## TMC1 (AN1-type zinc finger protein TMC1) in Saccharomyces cerevisiae

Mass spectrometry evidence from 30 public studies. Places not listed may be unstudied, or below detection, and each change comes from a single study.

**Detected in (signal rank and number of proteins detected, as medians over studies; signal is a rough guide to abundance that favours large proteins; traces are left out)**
- cultured cells | rank 2000 of 3700 (16 studies, middle half 1700 to 2400)

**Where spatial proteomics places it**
- nucleus | yeast cells

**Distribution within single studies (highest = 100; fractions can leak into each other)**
- fractions of cultured cells: 30 kDa filter retentate 100, 50 kDa filter retentate 32, 100 kDa filter retentate 16

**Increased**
- two-compartment scale-down system with glucose gradients vs single well-mixed chemostat — glucose-limited chemostat cultures of Saccharomyces cerevisiae CEN.PK113-7D — 1.7-fold (n=18)
- heat stress 37 °C for 30 min vs 25 °C, both with bortezomib — Saccharomyces cerevisiae cells in culture, treated with bortezomib — 8.1-fold (n=3)
- 37 °C for 60 min vs 25 °C, wild type — Saccharomyces cerevisiae cells — 4.1-fold (n=3)
- 42 °C for 60 min vs 25 °C, wild type — Saccharomyces cerevisiae cells — 3-fold (n=3)
- PSD1 overexpression import stress vs no stress — whole-cell lysates of W303 yeast expressing V5-Pdr3 — 1.6-fold (n=3)
- prior heat shock vs no heat shock, 1 h glucose starvation — haploid Saccharomyces cerevisiae cells grown in SCD medium — 6.2-fold (n=4)
- prior heat shock vs no heat shock, 20 h glucose starvation — haploid Saccharomyces cerevisiae cells grown in SCD medium — 2.2-fold (n=4)
- prior heat shock vs no heat shock, 1 h glucose starvation with antimycin A — haploid Saccharomyces cerevisiae cells grown in SCD medium — 4-fold (n=4)
- prior heat shock vs no heat shock, 20 h glucose starvation with antimycin A — haploid Saccharomyces cerevisiae cells grown in SCD medium — 4.1-fold (n=4)

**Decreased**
- Zeocin vs untreated, in arp8 deletion cells — whole-cell extract of alpha-factor G1-arrested Saccharomyces cerevisiae cells — 2.1-fold (n=3)
- Hsf1 depletion with Msn2/Msn4 deletion vs wild type, at 42 °C for 60 min — Saccharomyces cerevisiae cells — 2.6-fold (n=3)
- Hsf1 depletion with Msn2/Msn4 deletion vs control strain, at 37 °C for 30 min — Saccharomyces cerevisiae anchor-away strain cells — 4.8-fold (n=3)
- atg13 deletion vs wild type, both under nitrogen starvation — Saccharomyces cerevisiae W303-derived yeast cells — 1.6-fold (n=3)
- atg13 pho81 double deletion vs wild type, both under nitrogen starvation — Saccharomyces cerevisiae W303-derived yeast cells — 1.5-fold (n=3)

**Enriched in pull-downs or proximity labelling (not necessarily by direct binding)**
- TurboID-V5-Rts3 vs TurboID-V5-Envy — streptavidin pull-downs from biotin-labelled Saccharomyces cerevisiae cells treated with rapamycin (200 ng/ml, 30 min) — 2.9-fold (n=3)

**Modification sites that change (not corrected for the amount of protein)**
- S11 phosphorylation (Q08422): nitrogen starvation vs exponential growth, wild type — Saccharomyces cerevisiae wild-type cells grown in synthetic dextrose complete medium — 11-fold lower (n=6)
- S2 phosphorylation (Q08422): rim15 deletion vs wild type, both treated with rapamycin for 1 h — Saccharomyces cerevisiae cells grown in synthetic dextrose complete medium — 7.9-fold lower (n=3)
- S2 phosphorylation (Q08422): rapamycin for 1 h vs untreated, in npr1 deletion cells — Saccharomyces cerevisiae cells grown in synthetic dextrose complete medium — 2.7-fold higher (n=3)
- S43 phosphorylation (Q08422): rapamycin for 1 h vs untreated, in npr1 deletion cells — Saccharomyces cerevisiae cells grown in synthetic dextrose complete medium — 2.4-fold higher (n=3)
- S43 phosphorylation (Q08422): 8 days of starvation vs exponential growth, both untreated — Saccharomyces cerevisiae cells grown in SD medium — 32-fold higher (n=3)
- S43 phosphorylation (Q08422): heat shock vs exponential growth, both untreated — Saccharomyces cerevisiae cells grown in SD medium — 9-fold higher (n=3)
- S54 phosphorylation (Q08422): rim15 deletion vs wild type, both treated with rapamycin for 1 h — Saccharomyces cerevisiae cells grown in synthetic dextrose complete medium — 5.9-fold lower (n=3)
- S54 phosphorylation (Q08422): rapamycin for 1 h vs untreated, in npr1 deletion cells — Saccharomyces cerevisiae cells grown in synthetic dextrose complete medium — 4.7-fold higher (n=3)
- S54 phosphorylation (Q08422): nitrogen starvation vs exponential growth, wild type — Saccharomyces cerevisiae wild-type cells grown in synthetic dextrose complete medium — 1.6-fold higher (n=6)
- S54 phosphorylation (Q08422): starvation vs exponential growth — Saccharomyces cerevisiae BY4741 cells — 12-fold lower (n=2)
- S58 phosphorylation (Q08422): rim15 deletion vs wild type, both treated with rapamycin for 1 h — Saccharomyces cerevisiae cells grown in synthetic dextrose complete medium — 7.3-fold lower (n=3)
- S58 phosphorylation (Q08422): rapamycin for 1 h vs untreated, in npr1 deletion cells — Saccharomyces cerevisiae cells grown in synthetic dextrose complete medium — 4.6-fold higher (n=3)
- S58 phosphorylation (Q08422): nitrogen starvation vs exponential growth, wild type — Saccharomyces cerevisiae wild-type cells grown in synthetic dextrose complete medium — 1.5-fold higher (n=6)
- S64 phosphorylation (Q08422): rapamycin for 1 h vs untreated, in npr1 deletion cells — Saccharomyces cerevisiae cells grown in synthetic dextrose complete medium — 2.9-fold higher (n=3)